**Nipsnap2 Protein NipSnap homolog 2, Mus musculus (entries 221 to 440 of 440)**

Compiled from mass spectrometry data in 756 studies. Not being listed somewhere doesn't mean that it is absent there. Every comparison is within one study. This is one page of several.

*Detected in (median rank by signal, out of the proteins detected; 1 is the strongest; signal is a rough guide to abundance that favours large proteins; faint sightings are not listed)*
- skin fibroblasts; rank 2100 of 5400 (1 study)
- small intestine; rank 2200 of 6000 (2 studies, 1300 to 3200)
- preosteoclasts; rank 2100 of 5600 (1 study)
- J774A.1 cells; rank 2200 of 5900 (1 study)
- cortical astrocytes; rank 2300 of 6500 (1 study)
- BV-2 cells; rank 2300 of 6200 (3 studies, 1200 to 3900)
- hippocampal graft (Homo sapiens with Mus musculus); rank 2500 of 7600 (1 study)
- lymph node fibroblastic reticular cells; rank 1500 of 2800 (1 study)
- activated B cells; rank 2600 of 7800 (2 studies, 2400 to 2800)
- naive CD4+ T cells; rank 1800 of 3800 (2 studies, 1600 to 2000)
- natural killer cells; rank 2000 of 4600 (1 study)
- fibroblasts; rank 2400 of 6400 (2 studies, 2400 to 2500)
- AML12 cells; rank 1900 of 4100 (3 studies, 1600 to 2400)
- tail tendon; rank 1500 of 2300 (1 study)
- NCU10K cells; rank 1800 of 3600 (1 study)
- bone marrow inflammatory monocytes; rank 2500 of 6700 (1 study)
- intestinal organoids; rank 2300 of 5300 (2 studies, 2200 to 2300)
- hematopoietic progenitor cells; rank 2500 of 6600 (1 study)
- lymph node T cells; rank 2600 of 7000 (1 study)
- podocytes; rank 2300 of 5500 (2 studies, 860 to 3800)
- liver; rank 2300 of 5500 (57 studies, middle half 1900 to 2700)
- spermatocytes; rank 2600 of 7000 (1 study)
- bone marrow-derived dendritic cells (Mus musculus with Murine coronavirus); rank 1600 of 2600 (1 study)
- T cells; rank 2500 of 6100 (3 studies, 1000 to 4700)
- embryo head; rank 2700 of 7400 (1 study)
- calvaria; rank 2200 of 4600 (1 study)
- bone marrow-derived dendritic cells; rank 1600 of 2600 (1 study)
- gastruloids; rank 2300 of 5000 (1 study)
- bone marrow neutrophils; rank 2100 of 4000 (3 studies, 1800 to 2400)
- immortalized bone marrow-derived macrophages; rank 2500 of 5700 (2 studies, 2300 to 2700)
- posterior presomitic mesoderm; rank 2900 of 7400 (1 study)
- CD8+ T cells; rank 2700 of 6700 (10 studies, middle half 2300 to 3600)
- colon (Mus musculus with Citrobacter rodentium); rank 2300 of 4700 (1 study)
- Ba/F3 cells; rank 2500 of 5300 (2 studies, 2400 to 2600)
- naive CD8+ T cells; rank 2300 of 4700 (2 studies, 1800 to 2900)
- NIH-3T3 cells; rank 2600 of 5700 (5 studies, 1500 to 3300)
- cortical neurons (Mus musculus with West Nile virus); rank 2400 of 4800 (1 study)
- somites; rank 3000 of 7500 (1 study)
- RAW264.7 cells; rank 2400 of 5100 (4 studies, 1600 to 3200)
- anterior presomitic mesoderm; rank 3000 of 7500 (1 study)
- embryonic stem cells; rank 2600 of 5600 (17 studies, middle half 2000 to 3000)
- IMG microglial cells; rank 3100 of 7700 (2 studies, 2900 to 3300)
- pluripotent stem cells; rank 3000 of 7000 (1 study)
- preMegE bone marrow progenitors; rank 2400 of 4200 (1 study)
- LLC cells; rank 2700 of 5500 (1 study)
- femur; rank 2900 of 6200 (1 study)
- RAW264.7 cells (Mus musculus with Streptococcus suis); rank 2000 of 2800 (1 study)
- primary hepatocytes; rank 2600 of 4900 (2 studies, 2000 to 3200)
- preCFU-E bone marrow progenitors; rank 2500 of 4400 (1 study)
- pericytes; rank 2700 of 5000 (1 study)
- pancreatic cancer cells; rank 3300 of 7100 (1 study)
- N9 microglia; rank 3100 of 6300 (1 study)
- BMA3.1A7 cells; rank 2900 of 5500 (1 study)
- fetal liver HSPCs; rank 2500 of 3800 (1 study)
- nucleus pulposus; rank 2700 of 4300 (1 study)
- blood progenitor cells; rank 3700 of 8300 (1 study)
- cytotoxic T cells; rank 3500 of 6700 (4 studies, 2900 to 3900)
- neocortex; rank 3100 of 5100 (1 study)
- round spermatids; rank 3400 of 6100 (2 studies, 2700 to 4100)
- Th17 cells; rank 3400 of 6000 (1 study)
- AML cells; rank 3200 of 5600 (1 study)
- iKras PDAC cells; rank 3200 of 5100 (1 study)
- T-cell blasts; rank 2900 of 4100 (1 study)
- NSC-34 cells; rank 3600 of 6300 (1 study)
- activated CD4+ T cells; rank 3200 of 4800 (1 study)
- mast cells; rank 4000 of 6600 (1 study)
- CGR8 cells; rank 4100 of 6000 (1 study)

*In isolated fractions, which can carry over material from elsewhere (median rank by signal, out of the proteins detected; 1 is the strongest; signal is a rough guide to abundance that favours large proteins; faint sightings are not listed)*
- heart, amyloid fibrils; rank 30 of 310 (1 study)
- heart, decellularized extracellular matrix; rank 110 of 2600 (1 study)
- heart, mitochondria; rank 86 of 890 (11 studies, middle half 64 to 110)
- heart left ventricle, soluble fraction; rank 180 of 3800 (1 study)
- skeletal muscle, mitochondria; rank 54 of 340 (3 studies, 42 to 86)
- heart, membranes; rank 190 of 3800 (2 studies, 120 to 270)
- skeletal muscle, soluble fraction; rank 210 of 3100 (1 study)
- brain, mitochondria; rank 190 of 2400 (3 studies, 170 to 260)
- striatum, synaptic mitochondria; rank 130 of 1000 (1 study)
- brown adipocytes, mitochondria; rank 240 of 3200 (1 study)
- retina, membranes; rank 290 of 4200 (1 study)
- gastrocnemius muscle, soluble fraction; rank 320 of 4300 (1 study)
- cerebral cortex, synaptosomes; rank 400 of 6400 (2 studies, 350 to 460)
- skeletal muscle, myofibrillar fraction; rank 160 of 1100 (1 study)
- kidney tubular epithelial cells, mitochondria; rank 190 of 1400 (1 study)
- kidney, mitochondria; rank 220 of 1600 (1 study)
- heart, integral membranes; rank 190 of 1100 (1 study)
- brain microvessels, microvascular fragments; rank 540 of 9100 (1 study)
- synaptosomes; rank 270 of 2300 (2 studies, 220 to 320)
- striatum synaptosomes, synaptosomes; rank 300 of 2500 (1 study)
- hippocampus, synaptosomes; rank 410 of 4800 (5 studies, 220 to 500)
- brain and spinal cord, myelin; rank 400 of 4400 (1 study)
- skeletal muscle, insoluble fraction; rank 280 of 1800 (1 study)
- striatum, synaptosomes; rank 600 of 7800 (1 study)
- kidney, nuclear extract; rank 580 of 7200 (1 study)
- MC3T3-E1 cells, matrix vesicles; rank 280 of 1600 (1 study)
- brown adipose tissue, mitochondria; rank 230 of 1100 (5 studies, 170 to 320)
- skeletal muscle, integral membranes; rank 240 of 1100 (1 study)
- hippocampus, P2 membrane fraction; rank 380 of 2900 (1 study)
- skeletal muscle, cytosol; rank 300 of 1500 (1 study)
- cerebral cortex, synaptoneurosomes; rank 590 of 5500 (2 studies, 400 to 770)
- inferior colliculus, synaptosome-enriched P2 fraction; rank 570 of 4700 (1 study)
- cerebellar neurons, axons; rank 280 of 1100 (1 study)
- lung, nuclear extract; rank 840 of 7400 (1 study)
- bone marrow, membranes; rank 920 of 8500 (1 study)
- hippocampus, autophagic vesicles; rank 430 of 1800 (1 study)
- striatum, synaptic membranes; rank 550 of 2700 (2 studies, 350 to 750)
- brain, synaptoneurosomes; rank 690 of 4300 (1 study)
- GT1-7 cells, mitochondria; rank 630 of 3400 (1 study)
- brain, extracellular vesicles; rank 660 of 3700 (1 study)
- frontal cortex, synaptosomes; rank 600 of 3000 (1 study)
- cerebral cortex, synaptic fraction; rank 470 of 1700 (1 study)
- cortical neuron soma, soma; rank 920 of 5800 (1 study)
- retina photoreceptor segments, photoreceptor segments; rank 670 of 3000 (1 study)
- brain, membranes; rank 800 of 3900 (3 studies, 330 to 940)
- tail tendon, soluble fraction; rank 680 of 2600 (1 study)
- hippocampus, cytosol; rank 1300 of 7800 (1 study)
- brain, synaptic vesicles; rank 860 of 3100 (1 study)
- stem cells, chromatin; rank 1000 of 4300 (1 study)
- cerebral cortex, cytosol; rank 1500 of 8200 (1 study)
- mesothelial cells, membranes; rank 1300 of 6000 (1 study)
- gonadal white adipocytes, culture medium; rank 1300 of 6900 (1 study)
- small intestinal epithelial cells, membranes; rank 1400 of 6400 (1 study)
- GT1-7 cells, light organelle pellet; rank 1000 of 3500 (1 study)
- embryonic fibroblasts, membranes; rank 1100 of 3700 (1 study)
- cortical neuron neurites, neurites; rank 1300 of 4500 (1 study)

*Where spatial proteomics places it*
- mitochondrion; cortical neurons, liver, E14TG2a cells

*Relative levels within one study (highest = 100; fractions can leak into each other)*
- right ventricle 100, left ventricle 85, left atrium 43, right atrium 40
- heart 100, skeletal muscle 52, cerebellum 45, telencephalon 42, down to spleen 29
- kidney 100, lung 63, spleen 7, thymus 6
- skeletal muscle 100, muscle-tendon junction 88, tendon 34
- microglia 100, cultured microglia 66, BV-2 cells 27
- brain 100, kidney 90, liver 30
- heart 100, skeletal muscle 39, brain 11, stomach 7, down to liver 1
- dorsal spinal cord 100, sciatic nerve 74, dorsal root ganglion 51, paw skin 41
- fractions of 4T1 cells: blebbisomes 100, motile vesicles 84, 2800 g pellet 42, large extracellular vesicles 14, down to small extracellular vesicles 1

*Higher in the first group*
- splenic follicular B cells from mice, sorted and activated in culture with anti-IgM and IL-4 for 24 h | Myc knockout vs control | 1.7x (n=3)
- primary B cells from mouse lymph nodes, activated in culture | rapamycin vs no rapamycin, both with anti-IgM + anti-CD40 + IL-4 | 1.9x (n=3)
- primary B cells from mouse lymph nodes | MYCi361 vs untreated, both activated | 1.6x (n=3)
- brain of C57BL/6J mice | 4 weeks vs 1 week of age | 2.8x (n=9)
- interscapular brown adipose tissue of mice | high-fat diet vs normal chow diet | 1.5x (n=4)
- brown adipose tissue of mice | 12 weeks high-fat diet vs chow diet, in wild type | 1.6x (n=4)
- cerebellar synaptosomes of postnatal day 14 mice | Cstb knockout vs wild type | 1.6x (n=5)
- mouse embryonic fibroblasts and early iPSC colonies during reprogramming with Yamanaka factors | CYLD-deficient vs wild-type, day 3 of reprogramming | 1.9x (n=3)
- mouse E14Tg2a embryonic stem cells | PD0325901 only (CHIR99021 withdrawn) for 3 days vs 2iL | 1.9x (n=3)
- mouse EPP2 pancreatic cancer cells with doxycycline-induced Cas9 | 50 nM rapamycin (40 h) vs DMSO in Ctu1 knockout cells | 1.8x (n=5)
- mouse EPP2 pancreatic cancer cells with doxycycline-induced Cas9 | 50 nM rapamycin (40 h) vs DMSO in Elp3 knockout cells | 1.8x (n=5)
- gastrocnemius muscle of adult male mice | COX10 knockout vs wild type | 1.8x (n=3)
- immortalized mouse macrophages (wild type) | LPS (24 h) vs untreated | 2x (n=3)
- kidney of C57BL/6J mice | 4 weeks vs 1 week of age | 1.7x (n=10)
- mitochondria isolated from liver of adult C3H/HeJ mice | DEN-induced tumor vs saline-treated liver | 3x (n=8)
- liver of mice | liver-specific Lonp1 knockout vs wild type | 1.9x (n=3)
- liver of mice | long-acting glucagon analogue vs vehicle, chow diet | 2.4x (n=4)
- primary hepatocytes isolated from liver of adult male C57BL/6NTac mice and 2D-cultured vs liver of adult male C57BL/6NTac mice | 24 h 2D culture of primary hepatocytes vs whole liver | quantified only in Cultured 24 h (n=8)
- sorted male germ cells from mouse testis | zygotene vs leptotene spermatocytes | 2.2x (n=3)
- subcutaneous white adipose tissue of male C57BL/6J mice | cold (5 °C) vs thermoneutral (30 °C), 3 weeks | 2.2x (n=5)
- testes of adult mice | Mov10l1 conditional knockout vs littermate control | 1.5x (n=5)

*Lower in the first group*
- primary B cells from mouse lymph nodes, activated in culture | LPS + IL-4 stimulation vs naive | 2.1x (n=3)
- primary B cells from mouse lymph nodes | activated vs naive | 2.2x (n=3)
- CD19+ B cells sorted from lymph nodes of adult C57BL/6 mice | LPS and IL-4 (24 h) vs naive | 1.8x (n=3)
- B cells purified from lymph nodes of adult C57BL/6 mice | anti-CD40 (40 h) vs naive | 1.6x (n=3)
- B cells purified from lymph nodes of adult C57BL/6 mice | anti-CD40 + IL-4 (40 h) vs naive | 3.1x (n=3)
- B cells purified from lymph nodes of adult C57BL/6 mice | anti-IgM (40 h) vs naive | 3.7x (n=3)
- B cells purified from lymph nodes of adult C57BL/6 mice | anti-IgM + anti-CD40 (40 h) vs naive | 4.2x (n=3); this study has 2 more such comparisons
- CD8+ T cells from wild-type mice | CD3/CD28 stimulation for 48 h vs not stimulated, Foxk1 knockout | 3.8x (n=4)
- decellularized extracellular matrix of colon from mice | DSS colitis day 10 vs healthy | 3.6x (n=5)
- decellularized extracellular matrix of colon from mice | DSS colitis day 80 vs healthy | 2.5x (n=5)
- EpCAM+ colonic epithelial cells sorted from distal colon of C57BL/6 mice | wild-type C. rodentium-attached cells (6 dpi) vs uninfected | 1.9x (n=3)
- EpCAM+ colonic epithelial cells sorted from distal colon of C57BL/6 mice | CRM12 C. rodentium-attached cells (6 dpi) vs uninfected | 1.8x (n=3)
- in vitro activated cytotoxic T lymphocytes from mouse, maintained in IL-2 | Usp30 knockout vs wild type, IL-2 maintained | 1.6x (n=4)
- in vitro activated cytotoxic T lymphocytes from mouse, maintained in IL-2 | Usp30 knockout vs wild type, both restimulated with anti-CD3 for 4.5 h | 1.7x (n=4)
- in vitro activated cytotoxic T lymphocytes from mouse, maintained in IL-2 | Usp30 knockout vs wild type, both restimulated with anti-CD3 for 4.5 h plus cycloheximide | 1.5x (n=4)
- mouse embryonic fibroblasts and early iPSC colonies during reprogramming with Yamanaka factors | day 3 vs day 0 of reprogramming, wild-type | 2.3x (n=3)
- mouse embryonic stem cells (E14TG2a) differentiated towards epiblast-like cells | 24 h of epiblast-like cell induction vs untreated | 1.6x (n=4)
- mouse embryonic stem cells (E14TG2a) differentiated towards epiblast-like cells | 48 h of epiblast-like cell induction vs untreated | 1.8x (n=4)
- mouse embryonic stem cells (E14TG2a) differentiated towards epiblast-like cells | 72 h of epiblast-like cell induction vs untreated | 2x (n=4)
- mouse E14Tg2a embryonic stem cells | 2iL to serum/LIF for 1 day vs 2iL | 1.8x (n=3)
- epiblast-like cells differentiated for 48 h from mouse J1 embryonic stem cells vs naive mouse J1 embryonic stem cells cultured in 2i/LIF | epiblast-like cells (48 h differentiation) vs naive embryonic stem cells, both wild type | 2.8x (n=3)
- epididymal visceral white adipose tissue of mice | 8 weeks high-fat diet vs 8 weeks regular chow | 3.4x (n=5)
- epididymal visceral white adipose tissue of mice | 4 weeks high-fat diet then 4 weeks chow vs 8 weeks regular chow | 2.8x (n=5)
- mouse embryonic stem cell-derived gastruloids | 48 h vs 0 h | 2x (n=3)
- mouse embryonic stem cell-derived gastruloids | 72 h vs 0 h | 2.2x (n=3)
- mouse embryonic stem cell-derived gastruloids | 120 h vs 0 h | 1.6x (n=3)
- medium conditioned for 24 h by gonadal white adipose tissue adipocytes from high-fat-diet-fed mice | medium from Atg7 knockout adipocytes vs medium from wild type adipocytes, both on high-fat diet | 1.6x (n=4)
- hearts of 26-day-old Bud23 fl/fl mice | Bud23 knockout (Mck-Cre) vs Cre-negative littermate control | 1.8x (n=3)
- heart tissue of mice | heterozygous Chchd10 mutant knock-in vs wild type | 2.7x (n=4)
- hearts of mice | AAV wild-type Rbm20 vs PBS, in wild-type mice | 1.3x (n=4)
- NP-40 soluble fraction of left ventricles of 14-17 week old mice | Rbm20 P635L knock-in vs wild type | 1.4x (n=6)
- NP-40 soluble fraction of left ventricles of 14-17 week old mice | Rbm20 R636Q knock-in vs wild type | 1.6x (n=6)
- intestinal epithelial cells isolated from the colon of mice | wild-type Citrobacter rodentium infection vs uninfected | 1.6x (n=2)
- kidney of adult mice | unilateral ureteral obstruction vs sham operation | 2.2x (n=5)
- liver of mice | advanced NASH (fibrotic) vs normal | 1.6x (n=8)
- lung tissue of mice | bleomycin-induced fibrosis at day 28 vs healthy day 0 | 1.6x (n=4)
- cultured primary mouse mast cells | IL-4 and IL-33 vs untreated | 1.9x (n=4)
- naive CD4+ T cells purified from spleens of mice | 24 h activation with anti-CD3/CD28 vs resting, young mice | 2.7x (n=3)
- right ventricle of mice | Pkp2 conditional knockout vs control | 1.6x (n=5)

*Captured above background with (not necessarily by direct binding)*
- APEX2 proximity-labelling streptavidin pull-downs from mouse C2C12 myoblasts | Twinkle-K320E-APEX2 vs empty vector | quantified only in K320E-APEX2 (n=3)
- streptavidin pull-downs of mitochondrial proximity-labeled proteins from dissociated kidney cells of healthy C57BL/6 mice | photocatalyst CAT-S labeling vs no-catalyst control | 4x (n=3)
- anti-p62/SQSTM1 immunoprecipitates from livers of male C57BL/6J mice | anti-p62/SQSTM1 immunoprecipitation in PiZ mice vs in PiZ mice lacking p62/SQSTM1 | quantified only in p62 IP PiZ (n=4)
- anti-DDX41 or IgG immunoprecipitates from mouse retina | anti-DDX41 pull-down from wild-type vs IgG control pull-down | 6.4x (n=4)

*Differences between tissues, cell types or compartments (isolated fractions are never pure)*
- extracellular vesicles from mouse 4T1 breast cancer cells | MoVes vs small EVs | 140x higher (n=3)
- extracellular vesicles from mouse 4T1 breast cancer cells | MoVes vs large EVs | 5.3x higher (n=3)
- Mus musculus brain | MDVs vs parental mitochondria, PINK1 wild-type | 3x lower (n=3)
- Mus musculus | dorsal spinal cord vs dorsal root ganglia | 2x higher (n=6)
- Mus musculus | heart vs skeletal muscle | 1.9x higher (n=4)
- Mus musculus nuclear extract | kidney vs liver, ZT4 | 7.6x higher (n=3)
- Mus musculus nuclear extract | kidney vs liver, ZT7 | 8.2x higher (n=3)
- Mus musculus nuclear extract | kidney vs liver, ZT10 | 7.1x higher (n=3)
- heart tissue of mice | left atrium vs left ventricle | 2x lower (n=3)
- Mus musculus | liver vs brain | 3.3x lower (n=2)
- Mus musculus | lung vs kidney | 1.8x lower (n=3)
- Mus musculus nuclear extract | lung vs liver, ZT7 | 4.8x higher (n=3)
- Mus musculus nuclear extract | lung vs liver, ZT10 | 2.1x higher (n=3)
- Mus musculus | sorted mast cells vs total peritoneal exudate cells | 3.4x higher (n=6)
- Mus musculus | pDC vs cDC1 | 1.6x higher (n=4)
- Mus musculus | outer nuclear layer vs photoreceptor segments, in control mice | 8.1x lower (n=6)
- heart tissue of mice | right atrium vs right ventricle | 2.4x lower (n=3)
- myosin-heavy-chain-immunolabeled, laser-microdissected skeletal muscle fibers from soleus and tibialis anterior of wild-type mice | type IIb vs type I fibers | 2.4x higher (n=15)
- myosin-heavy-chain-immunolabeled, laser-microdissected skeletal muscle fibers from soleus and tibialis anterior of wild-type mice | type IIx vs type I fibers | 2x higher (n=13)
- Mus musculus T-cell blasts | TIS vs parental cell lysate | 6.5x higher (n=3)
- Mus musculus T-cell blasts | exosomes vs parental cell lysate | 1.6x higher (n=3)
- soleus muscle of mice, dissected into parts | tendon vs central muscle | 3x lower (n=4)
- soleus muscle of mice, dissected into parts | tendon vs muscle-tendon junction | 2.6x lower (n=4)